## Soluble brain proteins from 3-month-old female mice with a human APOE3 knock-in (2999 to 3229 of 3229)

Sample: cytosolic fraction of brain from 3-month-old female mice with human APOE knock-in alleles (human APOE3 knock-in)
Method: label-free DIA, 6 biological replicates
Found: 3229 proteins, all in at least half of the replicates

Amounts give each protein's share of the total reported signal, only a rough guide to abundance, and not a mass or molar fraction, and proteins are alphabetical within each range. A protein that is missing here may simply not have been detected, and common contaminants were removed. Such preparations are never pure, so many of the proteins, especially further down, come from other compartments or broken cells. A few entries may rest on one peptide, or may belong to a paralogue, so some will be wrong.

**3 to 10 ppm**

| gene | protein | annotated in |
| --- | --- | --- |
| Ablim1 | Actin-binding LIM protein 1 | cytoplasm and cytoskeleton |
| Acox1 | Peroxisomal acyl-coenzyme A oxidase 1 | peroxisome |
| Ag2 | Uncharacterized protein C11orf96 homolog | cytoplasm |
| Aga | N(4)-(beta-N-acetylglucosaminyl)-L-asparaginase | lysosome |
| Ahi1 | Jouberin | cytoplasm and cytoskeleton |
| Akap7 | A-kinase anchor protein 7 isoform gamma | nucleus and cytoplasm |
| Anxa4 | Annexin A4 | zymogen granule membrane |
| Apod | Apolipoprotein D | secreted |
| Arf2 | ADP-ribosylation factor 2 | Golgi |
| Arrb2 | Beta-arrestin-2 | cytoplasm and nucleus |
| Atf2 | Cyclic AMP-dependent transcription factor ATF-2 | nucleus and cytoplasm |
| Avil | Advillin | cytoplasm and cytoskeleton |
| Bag1 | BAG family molecular chaperone regulator 1 | nucleus and cytoplasm |
| Bbox1 | Gamma-butyrobetaine dioxygenase | cytoplasm |
| Bcam | Basal cell adhesion molecule | cell membrane |
| Bckdhb | 2-oxoisovalerate dehydrogenase subunit beta, mitochondrial | mitochondrion |
| Bcl9 | B-cell CLL/lymphoma 9 protein | nucleus |
| C1qtnf5 | Complement C1q tumor necrosis factor-related protein 5 | secreted |
| Ca3 | Carbonic anhydrase 3 | cytoplasm |
| Ccdc47 | PAT complex subunit CCDC47 | endoplasmic reticulum and rough endoplasmic reticulum membrane |
| Cdh2 | Cadherin-2 | cell membrane and sarcolemma |
| Cend1 | Cell cycle exit and neuronal differentiation protein 1 | membrane |
| Cert1 | Ceramide transfer protein | cytoplasm and Golgi |
| Cgn | Cingulin | cell junction and tight junction |
| Chrm1 | Muscarinic acetylcholine receptor M1 | cell membrane and postsynaptic cell membrane |
| Clcn3 | H(+)/Cl(-) exchange transporter 3 | cytoplasmic vesicle and secretory vesicle membrane |
| Cog2 | Conserved oligomeric Golgi complex subunit 2 | Golgi |
| Cplx3 | Complexin-3 | synapse and cell membrane |
| Crlf3 | Cytokine receptor-like factor 3 | cytoplasm |
| Ctdp1 | RNA polymerase II subunit A C-terminal domain phosphatase | nucleus and cytoplasm |
| Ctnna1 | Catenin alpha-1 | cytoplasm and cytoskeleton |
| Cwc27 | Spliceosome-associated protein CWC27 homolog | nucleus |
| Cyp2d11 | Cytochrome P450 2D11 | endoplasmic reticulum and microsome membrane |
| Dab2 | Disabled homolog 2 | cytoplasmic vesicle and clathrin-coated vesicle membrane |
| Dctn5 | Dynactin subunit 5 | cytoplasm and cytoskeleton |
| Dennd1a | DENN domain-containing protein 1A | cytoplasmic vesicle and clathrin-coated vesicle membrane |
| Dgke | Diacylglycerol kinase epsilon | membrane and cytoplasm |
| Dock7 | Dedicator of cytokinesis protein 7 | cell projection and axon |
| Dph7 | Diphthine methyltransferase |  |
| Dynlt1 | Dynein light chain Tctex-type 1 | Golgi and cytoplasm |
| Eef1akmt2 | EEF1A lysine methyltransferase 2 | cytoplasm and nucleus |
| Elac2 | Zinc phosphodiesterase ELAC protein 2 | mitochondrion and nucleus |
| Eps8l2 | Epidermal growth factor receptor kinase substrate 8-like protein 2 | cytoplasm and cell projection |
| Exoc5 | Exocyst complex component 5 | cytoplasm and midbody |
| Fbxo44 | F-box only protein 44 |  |
| Fchsd2 | F-BAR and double SH3 domains protein 2 | cytoplasm and cell junction |
| Flii | Protein flightless-1 homolog | nucleus and cytoplasm |
| Frmd4a | FERM domain-containing protein 4A | cytoplasm and cytoskeleton |
| Gabrg2 | Gamma-aminobutyric acid receptor subunit gamma-2 | postsynaptic cell membrane and cell membrane |
| Gas7 | Growth arrest-specific protein 7 | cytoplasm |
| Gemin5 | Gem-associated protein 5 | nucleus and nucleoplasm |
| Git2 | ARF GTPase-activating protein GIT2 |  |
| Gspt2 | Eukaryotic peptide chain release factor GTP-binding subunit ERF3B | cytoplasm |
| Gtf2f2 | General transcription factor IIF subunit 2 | nucleus |
| Icmt | Protein-S-isoprenylcysteine O-methyltransferase | endoplasmic reticulum |
| Ilkap | Integrin-linked kinase-associated serine/threonine phosphatase 2C | cytoplasm |
| Irf2bp1 | Interferon regulatory factor 2-binding protein 1 | nucleus |
| Iscu | Iron-sulfur cluster assembly enzyme ISCU | mitochondrion |
| Itgav | Integrin alpha-V | cell membrane and cell junction |
| Itsn2 | Intersectin-2 | cytoplasm |
| Kiaa1671 | Uncharacterized protein KIAA1671 |  |
| Kif1b | Kinesin-like protein KIF1B | cytoplasm and cytoskeleton |
| Lmtk3 | Serine/threonine-protein kinase LMTK3 | membrane and cell projection |
| Luc7l2 | Putative RNA-binding protein Luc7-like 2 | nucleus and nucleoplasm |
| Maea | E3 ubiquitin-protein transferase MAEA | cytoplasm and nucleus |
| Map2k5 | Dual specificity mitogen-activated protein kinase kinase 5 | cytoplasm |
| Mettl13 | eEF1A lysine and N-terminal methyltransferase | cytoplasm and nucleus |
| Mmgt1 | ER membrane protein complex subunit 5 | endoplasmic reticulum and Golgi |
| Mpp3 | MAGUK p55 subfamily member 3 | apical cell membrane and cell membrane |
| Mrps21 | Small ribosomal subunit protein bS21m | mitochondrion |
| Mrps7 | Small ribosomal subunit protein uS7m | mitochondrion |
| Mta2 | Metastasis-associated protein MTA2 | nucleus |
| Mtcl1 | Microtubule cross-linking factor 1 | lateral cell membrane and apical cell membrane |
| N4bp1 | NEDD4-binding protein 1 | cytoplasm and cytosol |
| Ncln | BOS complex subunit NCLN | endoplasmic reticulum |
| Ndufa11 | NADH dehydrogenase [ubiquinone] 1 alpha subcomplex subunit 11 | mitochondrion |
| Ndufb8 | NADH dehydrogenase [ubiquinone] 1 beta subcomplex subunit 8, mitochondrial | mitochondrion |
| Nectin1 | Nectin-1 | cell membrane and cell junction |
| Nelfa | Negative elongation factor A | nucleus |
| Nelfe | Negative elongation factor E | nucleus and chromosome |
| Ngb | Neuroglobin | cytoplasm and cytosol |
| Nipa1 | Magnesium transporter NIPA1 | cell membrane and early endosome |
| Nsun2 | RNA cytosine C(5)-methyltransferase NSUN2 | nucleus and nucleolus |
| Nt5c1a | Cytosolic 5'-nucleotidase 1A | cytoplasm |
| Ntrk2 | BDNF/NT-3 growth factors receptor | cell membrane and endosome membrane |
| Pex19 | Peroxisomal biogenesis factor 19 | cytoplasm and peroxisome |
| Pikfyve | 1-phosphatidylinositol 3-phosphate 5-kinase | endosome membrane and early endosome membrane |
| Pja2 | E3 ubiquitin-protein ligase Praja-2 | cytoplasm and cell membrane |
| Plekhm2 | Pleckstrin homology domain-containing family M member 2 | cytoplasm and lysosome |
| Plppr4 | Phospholipid phosphatase-related protein type 4 | postsynaptic density membrane |
| Pnpla6 | Patatin-like phospholipase domain-containing protein 6 | endoplasmic reticulum |
| Polr2e | DNA-directed RNA polymerases I, II, and III subunit RPABC1 | nucleus and nucleolus |
| Pomgnt2 | Protein O-linked-mannose beta-1,4-N-acetylglucosaminyltransferase 2 | endoplasmic reticulum |
| Prmt7 | Protein arginine N-methyltransferase 7 | cytoplasm and cytosol |
| Psmg4 | Proteasome assembly chaperone 4 |  |
| Ptpn1 | Tyrosine-protein phosphatase non-receptor type 1 | endoplasmic reticulum |
| Pycard | Apoptosis-associated speck-like protein containing a CARD | cytoplasm and inflammasome |
| Q9CPS8 | Small membrane A-kinase anchor protein | cell membrane |
| Q9CWU4 | UPF0690 protein C1orf52 homolog |  |
| Rab9a | Ras-related protein Rab-9A | cell membrane and endoplasmic reticulum |
| Ranbp6 | Ran-binding protein 6 | cytoplasm and nucleus |
| Rasgrp2 | RAS guanyl-releasing protein 2 | cytoplasm and cytosol |
| Rcc2 | Protein RCC2 | nucleus and nucleolus |
| Rgs20 | Regulator of G-protein signaling 20 | membrane and nucleus |
| Rmdn3 | Regulator of microtubule dynamics protein 3 | mitochondrion and cytoplasm |
| Rpap1 | RNA polymerase II-associated protein 1 | nucleus |
| Rsl1d1 | Ribosomal L1 domain-containing protein 1 | nucleus and nucleolus |
| Sars2 | Serine--tRNA ligase, mitochondrial | mitochondrion |
| Sdf2 | Stromal cell-derived factor 2 | secreted |
| Sec61a1 | Protein transport protein Sec61 subunit alpha isoform 1 | endoplasmic reticulum |
| Sec61a2 | Protein transport protein Sec61 subunit alpha isoform 2 | endoplasmic reticulum |
| Sel1l | Protein sel-1 homolog 1 | endoplasmic reticulum |
| Shd | SH2 domain-containing adapter protein D |  |
| Shmt2 | Serine hydroxymethyltransferase, mitochondrial | mitochondrion and cytoplasm |
| Slc4a3 | Anion exchange protein 3 | cell membrane |
| Slc7a10 | Asc-type amino acid transporter 1 | cell membrane |
| Smarcd3 | SWI/SNF-related matrix-associated actin-dependent regulator of chromatin subfamily D member 3 | nucleus |
| Smg8 | Nonsense-mediated mRNA decay factor SMG8 |  |
| Snrnp200 | U5 small nuclear ribonucleoprotein 200 kDa helicase | nucleus |
| Snu13 | NHP2-like protein 1 | nucleus and nucleolus |
| Sod3 | Extracellular superoxide dismutase [Cu-Zn] | secreted and extracellular space |
| Spag7 | Sperm-associated antigen 7 | nucleus |
| Sparc | SPARC | secreted and extracellular space |
| Srpk1 | SRSF protein kinase 1 | cytoplasm and nucleus |
| Ssh1 | Protein phosphatase Slingshot homolog 1 | cytoplasm and cytoskeleton |
| Stat5b | Signal transducer and activator of transcription 5B | cytoplasm and nucleus |
| Swap70 | Switch-associated protein 70 | cytoplasm and cell membrane |
| Szrd1 | SUZ RNA-binding domain-containing |  |
| Taok1 | Serine/threonine-protein kinase TAO1 | cytoplasm |
| Tapt1 | Transmembrane anterior posterior transformation protein 1 | cytoplasm and cytoskeleton |
| Tbc1d10b | TBC1 domain family member 10B | cytoplasm |
| Tbc1d17 | TBC1 domain family member 17 | cytoplasmic vesicle and autophagosome |
| Tbca | Tubulin-specific chaperone A | cytoplasm and cytoskeleton |
| Tcof1 | Treacle protein | nucleus and nucleolus |
| Tex2 | Testis-expressed protein 2 | endoplasmic reticulum and nucleus |
| Tmem63c | Osmosensitive cation channel TMEM63C | endoplasmic reticulum and cell membrane |
| Tspan2 | Tetraspanin-2 | membrane |
| Ttc5 | Tetratricopeptide repeat protein 5 | nucleus and cytoplasm |
| Ttc8 | Tetratricopeptide repeat protein 8 | cytoplasm and cytoskeleton |
| Tubgcp2 | Gamma-tubulin complex component 2 | cytoplasm and cytoskeleton |
| Tubgcp3 | Gamma-tubulin complex component 3 | cytoplasm and cytoskeleton |
| Ubxn2b | UBX domain-containing protein 2B | nucleus and cytoplasm |
| Ufl1 | E3 UFM1-protein ligase 1 | endoplasmic reticulum and cytoplasm |
| Vamp3 | Vesicle-associated membrane protein 3 | early endosome membrane and recycling endosome membrane |
| Vps4a | Vacuolar protein sorting-associated protein 4A | late endosome membrane and midbody |
| Vti1b | Vesicle transport through interaction with t-SNAREs homolog 1B | early endosome membrane and late endosome membrane |
| Wipi1 | WD repeat domain phosphoinositide-interacting protein 1 | Golgi and endosome |
| Ybx3 | Y-box-binding protein 3 | cytoplasm and nucleus |
| Zc3h14 | Zinc finger CCCH domain-containing protein 14 | nucleus |
| Zc3h4 | Zinc finger CCCH domain-containing protein 4 | chromosome |
| Zranb2 | Zinc finger Ran-binding domain-containing protein 2 | nucleus |

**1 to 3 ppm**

| gene | protein | annotated in |
| --- | --- | --- |
| Agbl4 | Cytosolic carboxypeptidase 6 | cytoplasm and cytosol |
| Aox1 | Aldehyde oxidase 1 | cytoplasm |
| Ap5z1 | AP-5 complex subunit zeta-1 | cytoplasm and nucleus |
| Arhgef10l | Rho guanine nucleotide exchange factor 10-like protein | cytoplasm |
| Atad1 | Outer mitochondrial transmembrane helix translocase | mitochondrion and peroxisome |
| Atxn3 | Ataxin-3 | nucleus and lysosome |
| Bag3 | BAG family molecular chaperone regulator 3 | nucleus and cytoplasm |
| Bcl7a | B-cell CLL/lymphoma 7 protein family member A |  |
| Cdkl5 | Cyclin-dependent kinase-like 5 | nucleus and cytoplasm |
| Chga | Chromogranin-A | cytoplasmic vesicle and secretory vesicle |
| Chtop | Chromatin target of PRMT1 protein | nucleus and nucleolus |
| Cnpy3 | Protein canopy homolog 3 | endoplasmic reticulum |
| Coq7 | NADPH-dependent 3-demethoxyubiquinone 3-hydroxylase, mitochondrial | mitochondrion |
| Cpsf7 | Cleavage and polyadenylation specificity factor subunit 7 | nucleus and cytoplasm |
| Crot | Peroxisomal carnitine O-octanoyltransferase | peroxisome |
| Dab1 | Disabled homolog 1 | cytoplasm |
| Dnajc3 | DnaJ homolog subfamily C member 3 | endoplasmic reticulum |
| Dync2i2 | Cytoplasmic dynein 2 intermediate chain 2 | cytoplasm and cytoskeleton |
| Echdc2 | Enoyl-CoA hydratase domain-containing protein 2, mitochondrial | mitochondrion |
| Fam171a2 | Protein FAM171A2 | membrane |
| Fam174a | Membrane protein FAM174A | membrane |
| Fbxo33 | F-box only protein 33 |  |
| Fnbp1l | Formin-binding protein 1-like | cytoplasm and cytoskeleton |
| Gabpa | GA-binding protein alpha chain | nucleus |
| Gcc2 | GRIP and coiled-coil domain-containing protein 2 | cytoplasm and Golgi |
| Gprasp2 | G-protein coupled receptor-associated sorting protein 2 |  |
| Hexa | Beta-hexosaminidase subunit alpha | lysosome |
| Kank4 | KN motif and ankyrin repeat domain-containing protein 4 | cytoplasm |
| Limch1 | LIM and calponin homology domains-containing protein 1 | cytoplasm and cytoskeleton |
| Mid1ip1 | Mid1-interacting protein 1 | nucleus and cytoplasm |
| Mon1a | Vacuolar fusion protein MON1 homolog A |  |
| Mplkip | M-phase-specific PLK1-interacting protein | nucleus and cytoplasm |
| Nav1 | Neuron navigator 1 | cytoplasm and cytoskeleton |
| Neo1 | Neogenin | cell membrane |
| Nr3c1 | Glucocorticoid receptor | cytoplasm and nucleus |
| Nufip2 | FMR1-interacting protein NUFIP2 | nucleus and cytoplasm |
| Nup155 | Nuclear pore complex protein Nup155 | nucleus and nuclear pore complex |
| Pank1 | Pantothenate kinase 1 | nucleus and nucleolus |
| Pex14 | Peroxisomal membrane protein PEX14 | peroxisome |
| Phyhd1 | Phytanoyl-CoA dioxygenase domain-containing protein 1 |  |
| Ppp1r14c | Protein phosphatase 1 regulatory subunit 14C | endomembrane system |
| Ppp1r3e | Protein phosphatase 1 regulatory subunit 3E |  |
| Rabep2 | Rab GTPase-binding effector protein 2 | cytoplasm and early endosome |
| Ralbp1 | RalA-binding protein 1 | cell membrane and cytoplasm |
| Ripor1 | Rho family-interacting cell polarization regulator 1 | cytoplasm and Golgi |
| Rtp2 | Receptor-transporting protein 2 | cell membrane |
| Scyl1 | N-terminal kinase-like protein | cytoplasm and cytoskeleton |
| Sephs2 | Selenide, water dikinase 2 |  |
| Sf3b5 | Splicing factor 3B subunit 5 | nucleus |
| Slc33a1 | Acetyl-coenzyme A transporter 1 | endoplasmic reticulum |
| Smarcd1 | SWI/SNF-related matrix-associated actin-dependent regulator of chromatin subfamily D member 1 | nucleus |
| Sp4 | Transcription factor Sp4 | nucleus |
| Ssh3 | Protein phosphatase Slingshot homolog 3 | cytoplasm and cytoskeleton |
| Strip2 | Striatin-interacting proteins 2 | cytoplasm |
| Sycp2 | Synaptonemal complex protein 2 | nucleus and chromosome |
| Sypl1 | Synaptophysin-like protein 1 | cytoplasmic vesicle membrane and melanosome |
| Tbc1d8b | TBC1 domain family member 8B | cytoplasm and cytosol |
| Tbck | TBC domain-containing protein kinase-like protein | cytoplasm and cytoskeleton |
| Tbl1x | F-box-like/WD repeat-containing protein TBL1X | nucleus |
| Tmem109 | Voltage-gated monoatomic cation channel TMEM109 | nucleus and endoplasmic reticulum |
| Tmem245 | Transmembrane protein 245 | membrane |
| Ttc3 | E3 ubiquitin-protein ligase TTC3 | nucleus and cytoplasm |
| Unc119 | Protein unc-119 homolog A | cytoplasm and cytoskeleton |
| Usp11 | Ubiquitin carboxyl-terminal hydrolase 11 | nucleus and cytoplasm |
| Vps37a | Vacuolar protein sorting-associated protein 37A | late endosome membrane and nucleus |
| Xkr4 | XK-related protein 4 | cell membrane |
| Xrn1 | 5'-3' exoribonuclease 1 | cytoplasm |
| Ythdf1 | YTH domain-containing family protein 1 | cytoplasm and p-body |
| Zc3h18 | Zinc finger CCCH domain-containing protein 18 | nucleus |

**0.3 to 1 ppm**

| symbol | protein | annotated in |
| --- | --- | --- |
| Aven | Cell death regulator Aven | endomembrane system |
| Dhx29 | ATP-dependent RNA helicase DHX29 | cytoplasm |
| Dhx30 | ATP-dependent RNA helicase DHX30 | cytoplasm and mitochondrion |
| Map3k4 | Mitogen-activated protein kinase kinase kinase 4 | cytoplasm and perinuclear region |
| Pag1 | Phosphoprotein associated with glycosphingolipid-enriched microdomains 1 | cell membrane |
| Phospho2 | Pyridoxal phosphate phosphatase PHOSPHO2 |  |
| Rps29 | Small ribosomal subunit protein uS14 | cytoplasm and cytosol |
| Scn1a | Sodium channel protein type 1 subunit alpha | cell membrane |
| U2surp | U2 snRNP-associated SURP motif-containing protein | nucleus |
| Ube2e3 | Ubiquitin-conjugating enzyme E2 E3 | nucleus and cytoplasm |
| Wwc1 | Protein KIBRA | cytoplasm and perinuclear region |